## Protein cargo of small extracellular vesicles released by human Jurkat T cells (1 to 315 of 1577)

Jurkat is a human acute T-cell leukaemia line widely used as a model of T cell receptor signalling. Small extracellular vesicles were collected from the culture medium by ultracentrifugation, and their proteins were separated by gel, digested and identified by database search. The number of matched spectra per protein serves as a rough guide to relative abundance.

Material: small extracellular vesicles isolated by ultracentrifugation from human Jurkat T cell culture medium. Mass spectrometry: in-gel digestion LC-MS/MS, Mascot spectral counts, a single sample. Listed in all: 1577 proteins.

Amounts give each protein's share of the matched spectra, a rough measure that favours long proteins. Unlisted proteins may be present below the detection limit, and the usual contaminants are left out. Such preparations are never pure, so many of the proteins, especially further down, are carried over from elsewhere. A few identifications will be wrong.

{"gene": "H4C1", "amount (%)": 1.4}
{"gene": "H2BC18", "amount (%)": 1.1}
{"gene": "H2BC4", "amount (%)": 1.1}
{"gene": "H2BC9", "amount (%)": 1.1}
{"gene": "H2BC5", "amount (%)": 1.1}
{"gene": "H2BC13", "amount (%)": 1.1}
{"gene": "H2BC15", "amount (%)": 1.1}
{"gene": "H2BC12", "amount (%)": 1.1}
{"gene": "H2BC14", "amount (%)": 1.1}
{"gene": "H2BC21", "amount (%)": 1}
{"gene": "H2BC17", "amount (%)": 1}
{"gene": "H2BC26", "amount (%)": 1}
{"gene": "H2BC11", "amount (%)": 1}
{"gene": "H2BC3", "amount (%)": 1}
{"gene": "H2BC12L", "amount (%)": 1}
{"gene": "H3C15", "amount (%)": 0.92}
{"gene": "H3-3A", "amount (%)": 0.9}
{"gene": "ACTG1", "amount (%)": 0.9}
{"gene": "ACTB", "amount (%)": 0.9}
{"gene": "H1-5", "amount (%)": 0.75}
{"gene": "H1-2", "amount (%)": 0.74}
{"gene": "GAPDH", "amount (%)": 0.7}
{"gene": "H1-4", "amount (%)": 0.69}
{"gene": "TUBB", "amount (%)": 0.64}
{"gene": "CLTC", "amount (%)": 0.63}
{"gene": "H1-3", "amount (%)": 0.62}
{"gene": "TUBB4B", "amount (%)": 0.6}
{"gene": "HSPA8", "amount (%)": 0.55}
{"gene": "MYH9", "amount (%)": 0.55}
{"gene": "HSP90AB1", "amount (%)": 0.53}
{"gene": "ANXA6", "amount (%)": 0.53}
{"gene": "XRCC6", "amount (%)": 0.51}
{"gene": "MSN", "amount (%)": 0.51}
{"gene": "TUBB4A", "amount (%)": 0.5}
{"gene": "H2BC1", "amount (%)": 0.49}
{"gene": "TUBB3", "amount (%)": 0.48}
{"gene": "VCP", "amount (%)": 0.47}
{"gene": "CCT2", "amount (%)": 0.44}
{"gene": "HSP90AA1", "amount (%)": 0.44}
{"gene": "CCT3", "amount (%)": 0.43}
{"gene": "H2AC11", "amount (%)": 0.41}
{"gene": "PKM", "amount (%)": 0.41}
{"gene": "CCT4", "amount (%)": 0.41}
{"gene": "CCT8", "amount (%)": 0.4}
{"gene": "TUBB2A", "amount (%)": 0.39}
{"gene": "TUBB2B", "amount (%)": 0.39}
{"gene": "H2AC7", "amount (%)": 0.38}
{"gene": "TCP1", "amount (%)": 0.38}
{"gene": "TUBA1A", "amount (%)": 0.37}
{"gene": "H2AC6", "amount (%)": 0.35}
{"gene": "CCT7", "amount (%)": 0.34}
{"gene": "TUBA1C", "amount (%)": 0.34}
{"gene": "H2AC4", "amount (%)": 0.33}
{"gene": "YBX1", "amount (%)": 0.32}
{"gene": "TUBA1B", "amount (%)": 0.31}
{"gene": "DYNC1H1", "amount (%)": 0.3}
{"gene": "PGK1", "amount (%)": 0.3}
{"gene": "H2BK1", "amount (%)": 0.3}
{"gene": "ACTBL2", "amount (%)": 0.3}
{"gene": "H2AJ", "amount (%)": 0.29}
{"gene": "ENO1", "amount (%)": 0.29}
{"gene": "TUBA3C", "amount (%)": 0.29}
{"gene": "UBA1", "amount (%)": 0.27}
{"gene": "ACLY", "amount (%)": 0.27}
{"gene": "H1-1", "amount (%)": 0.27}
{"gene": "POTEF", "amount (%)": 0.27}
{"gene": "TOP1", "amount (%)": 0.27}
{"gene": "MACROH2A1", "amount (%)": 0.27}
{"gene": "TUBB8", "amount (%)": 0.27}
{"gene": "DHX9", "amount (%)": 0.26}
{"gene": "SPTBN1", "amount (%)": 0.26}
{"gene": "EEF2", "amount (%)": 0.26}
{"gene": "XRCC5", "amount (%)": 0.25}
{"gene": "PSMA1", "amount (%)": 0.25}
{"gene": "TUBA3E", "amount (%)": 0.25}
{"gene": "PDCD6IP", "amount (%)": 0.25}
{"gene": "H2BC20P", "amount (%)": 0.24}
{"gene": "RPL5", "amount (%)": 0.24}
{"gene": "EZR", "amount (%)": 0.24}
{"gene": "FLNA", "amount (%)": 0.23}
{"gene": "H2AX", "amount (%)": 0.23}
{"gene": "TUBB6", "amount (%)": 0.23}
{"gene": "TUBB8B", "amount (%)": 0.22}
{"gene": "TLN1", "amount (%)": 0.22}
{"gene": "FASN", "amount (%)": 0.22}
{"gene": "MTHFD1", "amount (%)": 0.22}
{"gene": "ACTR1A", "amount (%)": 0.22}
{"gene": "RPS27A", "amount (%)": 0.22}
{"gene": "H1-6", "amount (%)": 0.21}
{"gene": "DHX15", "amount (%)": 0.21}
{"gene": "RPS3A", "amount (%)": 0.21}
{"gene": "HSPA2", "amount (%)": 0.21}
{"gene": "AHCY", "amount (%)": 0.21}
{"gene": "UBB", "amount (%)": 0.2}
{"gene": "CCT6A", "amount (%)": 0.2}
{"gene": "PSMB3", "amount (%)": 0.2}
{"gene": "SF3B3", "amount (%)": 0.2}
{"gene": "H2AC1", "amount (%)": 0.2}
{"gene": "CCT5", "amount (%)": 0.2}
{"gene": "SNRNP200", "amount (%)": 0.19}
{"gene": "CORO1A", "amount (%)": 0.19}
{"gene": "RPA1", "amount (%)": 0.18}
{"gene": "PSMA3", "amount (%)": 0.18}
{"gene": "H2AZ1", "amount (%)": 0.18}
{"gene": "EIF3A", "amount (%)": 0.18}
{"gene": "RDX", "amount (%)": 0.17}
{"gene": "SPTAN1", "amount (%)": 0.17}
{"gene": "TOP2A", "amount (%)": 0.17}
{"gene": "MCM2", "amount (%)": 0.17}
{"gene": "RPS3", "amount (%)": 0.17}
{"gene": "POTEKP", "amount (%)": 0.17}
{"gene": "CLTCL1", "amount (%)": 0.17}
{"gene": "RPS4X", "amount (%)": 0.17}
{"gene": "RPL4", "amount (%)": 0.17}
{"gene": "RPS9", "amount (%)": 0.17}
{"gene": "DARS1", "amount (%)": 0.17}
{"gene": "TUBA4A", "amount (%)": 0.17}
{"gene": "ALDOA", "amount (%)": 0.16}
{"gene": "RPS16", "amount (%)": 0.16}
{"gene": "ATP1A1", "amount (%)": 0.16}
{"gene": "VARS1", "amount (%)": 0.16}
{"gene": "IARS1", "amount (%)": 0.16}
{"gene": "KRT19", "amount (%)": 0.16}
{"gene": "IQGAP1", "amount (%)": 0.16}
{"gene": "PRPF8", "amount (%)": 0.16}
{"gene": "FLNB", "amount (%)": 0.16}
{"gene": "RPL7", "amount (%)": 0.16}
{"gene": "H2AC21", "amount (%)": 0.16}
{"gene": "RPSA", "amount (%)": 0.15}
{"gene": "RPL3", "amount (%)": 0.15}
{"gene": "HP1BP3", "amount (%)": 0.15}
{"gene": "COPA", "amount (%)": 0.15}
{"gene": "PARP1", "amount (%)": 0.15}
{"gene": "EPRS1", "amount (%)": 0.15}
{"gene": "POTEI", "amount (%)": 0.15}
{"gene": "RPL6", "amount (%)": 0.15}
{"gene": "DDX17", "amount (%)": 0.15}
{"gene": "DIP2B", "amount (%)": 0.14}
{"gene": "EEF1G", "amount (%)": 0.14}
{"gene": "EIF3L", "amount (%)": 0.14}
{"gene": "SF3B1", "amount (%)": 0.14}
{"gene": "RPS6", "amount (%)": 0.14}
{"gene": "DSP", "amount (%)": 0.14}
{"gene": "PRKDC", "amount (%)": 0.14}
{"gene": "CSE1L", "amount (%)": 0.14}
{"gene": "HSPA6", "amount (%)": 0.14}
{"gene": "MYH10", "amount (%)": 0.14}
{"gene": "EIF3C", "amount (%)": 0.14}
{"gene": "RACK1", "amount (%)": 0.14}
{"gene": "HSP90AB3P", "amount (%)": 0.13}
{"gene": "LARS1", "amount (%)": 0.13}
{"gene": "HNRNPC", "amount (%)": 0.13}
{"gene": "AARS1", "amount (%)": 0.13}
{"gene": "TPP2", "amount (%)": 0.13}
{"gene": "SEPTIN7", "amount (%)": 0.13}
{"gene": "RPS8", "amount (%)": 0.13}
{"gene": "RPL13", "amount (%)": 0.13}
{"gene": "H3Y1", "amount (%)": 0.13}
{"gene": "HSPA1A", "amount (%)": 0.13}
{"gene": "RPS2", "amount (%)": 0.13}
{"gene": "YWHAZ", "amount (%)": 0.13}
{"gene": "LCP1", "amount (%)": 0.13}
{"gene": "KRT8", "amount (%)": 0.13}
{"gene": "LGALS3BP", "amount (%)": 0.13}
{"gene": "GARS1", "amount (%)": 0.13}
{"gene": "EIF3CL", "amount (%)": 0.13}
{"gene": "SDCBP", "amount (%)": 0.13}
{"gene": "IGSF8", "amount (%)": 0.12}
{"gene": "HSP90AB2P", "amount (%)": 0.12}
{"gene": "EIF4A3", "amount (%)": 0.12}
{"gene": "PSMB4", "amount (%)": 0.12}
{"gene": "RBBP4", "amount (%)": 0.12}
{"gene": "ILF3", "amount (%)": 0.12}
{"gene": "ATIC", "amount (%)": 0.12}
{"gene": "H1-10", "amount (%)": 0.12}
{"gene": "HNRNPK", "amount (%)": 0.12}
{"gene": "HSPA1L", "amount (%)": 0.12}
{"gene": "MIF", "amount (%)": 0.12}
{"gene": "FARSA", "amount (%)": 0.12}
{"gene": "HMGA1", "amount (%)": 0.12}
{"gene": "PSMD2", "amount (%)": 0.12}
{"gene": "PFKP", "amount (%)": 0.12}
{"gene": "DCTN1", "amount (%)": 0.11}
{"gene": "MCM5", "amount (%)": 0.11}
{"gene": "DIAPH1", "amount (%)": 0.11}
{"gene": "SUPT16H", "amount (%)": 0.11}
{"gene": "TKT", "amount (%)": 0.11}
{"gene": "RPS18", "amount (%)": 0.11}
{"gene": "ACTR1B", "amount (%)": 0.11}
{"gene": "TOP2B", "amount (%)": 0.11}
{"gene": "ILF2", "amount (%)": 0.11}
{"gene": "RBBP7", "amount (%)": 0.11}
{"gene": "PSMB5", "amount (%)": 0.11}
{"gene": "TUBA8", "amount (%)": 0.11}
{"gene": "PTPRC", "amount (%)": 0.11}
{"gene": "KARS1", "amount (%)": 0.1}
{"gene": "EFTUD2", "amount (%)": 0.1}
{"gene": "HSP90AA4P", "amount (%)": 0.1}
{"gene": "CAND1", "amount (%)": 0.1}
{"gene": "CAD", "amount (%)": 0.1}
{"gene": "RCC2", "amount (%)": 0.1}
{"gene": "PSMA5", "amount (%)": 0.1}
{"gene": "ATP1A3", "amount (%)": 0.1}
{"gene": "SRSF2", "amount (%)": 0.1}
{"gene": "RTCB", "amount (%)": 0.1}
{"gene": "RPL13A", "amount (%)": 0.1}
{"gene": "MCM3", "amount (%)": 0.1}
{"gene": "RAN", "amount (%)": 0.1}
{"gene": "PSMB2", "amount (%)": 0.098}
{"gene": "PRPF19", "amount (%)": 0.098}
{"gene": "RPL8", "amount (%)": 0.098}
{"gene": "PSMA7", "amount (%)": 0.098}
{"gene": "EIF4A1", "amount (%)": 0.098}
{"gene": "COPS4", "amount (%)": 0.096}
{"gene": "RPL18", "amount (%)": 0.096}
{"gene": "PSMB8", "amount (%)": 0.096}
{"gene": "ITGB1", "amount (%)": 0.094}
{"gene": "YBX3", "amount (%)": 0.094}
{"gene": "PSMB1", "amount (%)": 0.094}
{"gene": "FDPS", "amount (%)": 0.094}
{"gene": "EEF1A1P5", "amount (%)": 0.094}
{"gene": "TALDO1", "amount (%)": 0.093}
{"gene": "PSMA4", "amount (%)": 0.093}
{"gene": "RPL7A", "amount (%)": 0.091}
{"gene": "BUB3", "amount (%)": 0.089}
{"gene": "LDHA", "amount (%)": 0.089}
{"gene": "SF3B2", "amount (%)": 0.089}
{"gene": "CTSG", "amount (%)": 0.089}
{"gene": "PAICS", "amount (%)": 0.089}
{"gene": "TSPAN7", "amount (%)": 0.087}
{"gene": "LDHB", "amount (%)": 0.087}
{"gene": "MCM7", "amount (%)": 0.087}
{"gene": "H2AZ2", "amount (%)": 0.085}
{"gene": "RUVBL2", "amount (%)": 0.085}
{"gene": "POLR2A", "amount (%)": 0.085}
{"gene": "SRSF1", "amount (%)": 0.085}
{"gene": "SLC3A2", "amount (%)": 0.085}
{"gene": "DPYSL2", "amount (%)": 0.085}
{"gene": "PYGB", "amount (%)": 0.085}
{"gene": "MAP4K4", "amount (%)": 0.084}
{"gene": "YWHAH", "amount (%)": 0.084}
{"gene": "RPL19", "amount (%)": 0.084}
{"gene": "PSMD3", "amount (%)": 0.084}
{"gene": "PGM1", "amount (%)": 0.084}
{"gene": "PSMA2", "amount (%)": 0.084}
{"gene": "PGK2", "amount (%)": 0.084}
{"gene": "TRIM28", "amount (%)": 0.082}
{"gene": "KHDRBS1", "amount (%)": 0.082}
{"gene": "CAPZA1", "amount (%)": 0.08}
{"gene": "DDX5", "amount (%)": 0.08}
{"gene": "ANXA11", "amount (%)": 0.08}
{"gene": "PSMA6", "amount (%)": 0.078}
{"gene": "PA2G4", "amount (%)": 0.078}
{"gene": "ATP2B4", "amount (%)": 0.078}
{"gene": "WDR1", "amount (%)": 0.078}
{"gene": "RPS5", "amount (%)": 0.078}
{"gene": "YWHAB", "amount (%)": 0.078}
{"gene": "FERMT3", "amount (%)": 0.077}
{"gene": "EIF3B", "amount (%)": 0.077}
{"gene": "HNRNPD", "amount (%)": 0.077}
{"gene": "DDB1", "amount (%)": 0.077}
{"gene": "SLIT1", "amount (%)": 0.077}
{"gene": "GPI", "amount (%)": 0.077}
{"gene": "MYH11", "amount (%)": 0.075}
{"gene": "ACTL6A", "amount (%)": 0.075}
{"gene": "SF3A3", "amount (%)": 0.075}
{"gene": "HNRNPU", "amount (%)": 0.075}
{"gene": "YWHAG", "amount (%)": 0.075}
{"gene": "RPL21", "amount (%)": 0.073}
{"gene": "YWHAE", "amount (%)": 0.073}
{"gene": "RPL24", "amount (%)": 0.073}
{"gene": "FAT1", "amount (%)": 0.073}
{"gene": "PTPN6", "amount (%)": 0.073}
{"gene": "SEPTIN6", "amount (%)": 0.073}
{"gene": "CALM1", "amount (%)": 0.071}
{"gene": "RPL11", "amount (%)": 0.071}
{"gene": "KPNB1", "amount (%)": 0.071}
{"gene": "SND1", "amount (%)": 0.071}
{"gene": "CFL1", "amount (%)": 0.071}
{"gene": "RPS13", "amount (%)": 0.071}
{"gene": "PPP2R1A", "amount (%)": 0.071}
{"gene": "MYO1G", "amount (%)": 0.069}
{"gene": "ACTN4", "amount (%)": 0.069}
{"gene": "MFGE8", "amount (%)": 0.069}
{"gene": "ATP1A2", "amount (%)": 0.069}
{"gene": "HSP90AA2P", "amount (%)": 0.069}
{"gene": "UBR4", "amount (%)": 0.069}
{"gene": "EHD1", "amount (%)": 0.069}
{"gene": "PRDX1", "amount (%)": 0.069}
{"gene": "GNAI2", "amount (%)": 0.069}
{"gene": "YWHAQ", "amount (%)": 0.069}
{"gene": "ENO2", "amount (%)": 0.068}
{"gene": "PSMD1", "amount (%)": 0.068}
{"gene": "ADA", "amount (%)": 0.068}
{"gene": "SRP68", "amount (%)": 0.068}
{"gene": "STRAP", "amount (%)": 0.068}
{"gene": "LUC7L2", "amount (%)": 0.068}
{"gene": "HLA-A", "amount (%)": 0.068}
{"gene": "TPM3", "amount (%)": 0.066}
{"gene": "NAA15", "amount (%)": 0.066}
{"gene": "VAT1", "amount (%)": 0.066}
{"gene": "PSMD11", "amount (%)": 0.066}
{"gene": "H1-0", "amount (%)": 0.066}
{"gene": "CLTA", "amount (%)": 0.066}
{"gene": "LCK", "amount (%)": 0.066}
{"gene": "EIF4A2", "amount (%)": 0.066}
{"gene": "RAB8B", "amount (%)": 0.066}
{"gene": "RPL28", "amount (%)": 0.066}
{"gene": "PSMD12", "amount (%)": 0.066}
{"gene": "RPS4Y2", "amount (%)": 0.066}
{"gene": "RPL15", "amount (%)": 0.066}
{"gene": "RAB1B", "amount (%)": 0.066}
{"gene": "PCNA", "amount (%)": 0.064}
{"gene": "ACTR2", "amount (%)": 0.064}
{"gene": "RPLP0", "amount (%)": 0.064}

Core histones lead the list, followed by proteins commonly reported in vesicle preparations: cytoplasmic actins, tubulins, HSC70 and HSP90, clathrin heavy chain, moesin, annexin A6 and subunits of the CCT chaperonin. The many H2B and H3 entries with near-identical counts mostly reflect peptides shared among closely related paralogs, not separate detection of each. Abundant histones may come from chromatin or nucleosomes co-isolated with the vesicles rather than from vesicle lumen.